## RPL7D (Large ribosomal subunit protein uL30w), Arabidopsis thaliana [Q9LHP1]

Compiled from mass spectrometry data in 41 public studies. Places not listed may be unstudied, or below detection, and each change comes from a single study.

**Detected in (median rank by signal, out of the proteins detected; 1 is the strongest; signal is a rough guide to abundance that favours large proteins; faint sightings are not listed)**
• seed  rank 540 of 7800 (1 study)
• root  rank 620 of 6200 (4 studies, 300 to 1100)
• seedling (Arabidopsis thaliana with Actinacidiphila bryophytorum)  rank 510 of 2400 (1 study)
• seedling (Arabidopsis thaliana with Actinacidiphila cocklensis)  rank 510 of 2400 (1 study)
• mature pollen  rank 810 of 3700 (1 study)
• embryo  rank 630 of 1900 (1 study)
• dry seed  rank 960 of 2800 (1 study)
• whole plant  rank 1300 of 4600 (5 studies, 500 to 2100)
• shoot  rank 1400 of 5200 (2 studies, 1200 to 1500)
• seedling  rank 1600 of 3900 (12 studies, middle half 990 to 1600)
• leaf  rank 1500 of 3500 (4 studies, 660 to 1900)
• rosette  rank 2000 of 4600 (2 studies, 1900 to 2100)
• cell suspension culture  rank 2000 of 4800 (1 study)
• cultured cells  rank 1900 of 3500 (3 studies, 920 to 2200)

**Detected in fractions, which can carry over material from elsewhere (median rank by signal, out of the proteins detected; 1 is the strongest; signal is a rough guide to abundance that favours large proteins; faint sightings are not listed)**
• seed, monosomes  rank 200 of 6300 (1 study)
• seed, polysomes  rank 210 of 5300 (1 study)
• root, plasma membrane  rank 280 of 4800 (1 study)
• cultured cells, clathrin-coated vesicles  rank 740 of 3400 (1 study)
• inflorescence, nuclei-enriched extract  rank 960 of 3200 (1 study)

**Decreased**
• 150 mM NaCl for 2 days vs untreated, in Col-0 [seedlings of Arabidopsis thaliana Col-0]: 2.5-fold (n=3)
• nitrogen starvation vs control with nitrogen, in atg5 knockout [Arabidopsis thaliana plants]: 1.5-fold (n=4)
• nitrogen starvation vs control with nitrogen, in atg7 knockout [Arabidopsis thaliana plants]: 2-fold (n=4)
• nitrogen starvation vs control with nitrogen, in atg8 nine-gene mutant [Arabidopsis thaliana plants]: 1.6-fold (n=4)

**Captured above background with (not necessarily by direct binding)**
• UV crosslinked vs non-crosslinked oligo(dT) capture [oligo(dT) RNA interactome capture pull-downs from leaves of mature Arabidopsis thaliana Col-0 plants]: quantified only in UV crosslinked (n=4)
• RPL18 pull-down vs Col-0 control [immunoprecipitates from mitochondria-enriched fractions of Arabidopsis thaliana seedlings]: quantified only in RPL18 IP (n=2)
• TML-GFP pull-down vs Col-0 control pull-down [anti-GFP pull-downs from 5-day-old Arabidopsis thaliana seedlings]: 2.9-fold (n=3)